Title: At3g14620 (Putative cytochrome P450), Arabidopsis thaliana [AT3G14620]

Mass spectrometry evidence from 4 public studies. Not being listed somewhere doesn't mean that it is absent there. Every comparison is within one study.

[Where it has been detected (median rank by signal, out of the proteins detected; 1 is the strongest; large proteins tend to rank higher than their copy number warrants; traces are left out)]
• leaf epidermis (Arabidopsis thaliana with Fusarium graminearum)	#2400 of 3600 (1 study)

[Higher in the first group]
• ciaf1-1 mutant vs wild type Col-0 [leaves of mature rosette of Arabidopsis thaliana]: 1.8x (n=2)
• pNHP1 line vs wild type [leaves of 28-day-old Arabidopsis thaliana plants]: 2.8x (n=3)
• pNHP2 line vs wild type [leaves of 28-day-old Arabidopsis thaliana plants]: 4.4x (n=3)
• snap33-1 mutant vs wild type [12-day-old Arabidopsis thaliana seedlings]: 20x (n=3)